Title: VHA-F, V-type proton ATPase subunit F, Arabidopsis thaliana

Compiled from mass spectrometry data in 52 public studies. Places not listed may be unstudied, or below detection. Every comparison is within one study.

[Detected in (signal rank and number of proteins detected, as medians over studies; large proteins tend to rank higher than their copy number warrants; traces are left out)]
• leaf trichomes [rank 140 of 940 (1 study)]
• whole plant [rank 1000 of 4600 (5 studies, 720 to 1400)]
• root [rank 1200 of 4800 (7 studies, 390 to 4500)]
• seedling [rank 1100 of 4000 (15 studies, middle half 1100 to 1700)]
• seed [rank 1400 of 4600 (2 studies, 1000 to 1800)]
• shoot [rank 1300 of 4100 (4 studies, 1100 to 1700)]
• leaf epidermis [rank 1300 of 3700 (1 study)]
• leaf [rank 1100 of 2800 (11 studies, middle half 810 to 1300)]
• leaf epidermis (Arabidopsis thaliana with Fusarium graminearum) [rank 1500 of 3600 (1 study)]
• seedling (Arabidopsis thaliana with Actinacidiphila cocklensis) [rank 1300 of 2400 (1 study)]
• seedling (Arabidopsis thaliana with Actinacidiphila bryophytorum) [rank 1400 of 2400 (1 study)]
• rosette [rank 2100 of 4600 (2 studies, 1600 to 2600)]
• cell suspension culture [rank 2400 of 4800 (1 study)]

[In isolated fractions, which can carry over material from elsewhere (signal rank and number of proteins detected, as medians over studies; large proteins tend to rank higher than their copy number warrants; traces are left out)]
• root, plasma membrane [rank 100 of 4800 (1 study)]
• leaf, membranes [rank 330 of 2600 (1 study)]
• leaf, Golgi apparatus [rank 210 of 730 (1 study)]
• cultured cells, clathrin-coated vesicles [rank 540 of 3400 (1 study)]
• cell suspension culture, soluble fraction [rank 890 of 6000 (1 study)]
• inflorescence, nuclei-enriched extract [rank 770 of 3200 (1 study)]

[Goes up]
• light-grown vs dark-grown, in Arabidopsis thaliana cell suspension cultures: 1.7-fold (n=4)

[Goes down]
• carbon starvation vs control with carbon, in Arabidopsis thaliana Col-0 plants: 1.6-fold (n=4)
• carbon starvation vs control with carbon, in atg5 knockout, in Arabidopsis thaliana plants: 2.1-fold (n=4)
• carbon starvation vs control with carbon, in atg7 knockout, in Arabidopsis thaliana plants: 2.8-fold (n=4)

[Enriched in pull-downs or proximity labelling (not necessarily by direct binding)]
• ACINUS ΔRSB-TurboID pull-down vs YFP-TurboID control, in streptavidin pull-downs from biotin-treated Arabidopsis thaliana seedlings expressing TurboID fusions: 2.2-fold (n=3)
• AtMC3-GFP pull-down vs wild-type (no GFP) pull-down, both after water withdrawal for 5 days, in anti-GFP pull-downs from 3-week-old Arabidopsis thaliana plants: 9.1-fold (n=4)

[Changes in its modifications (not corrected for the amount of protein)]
• K40 ubiquitination (K-ε-GG) (Q9ZQX4): dexamethasone (10 µM, 6 h, VND7 induction) vs mock, in VND7-VP16-GR line, in 10-day-old Arabidopsis thaliana seedlings: quantified only in VND7 DEX (n=4)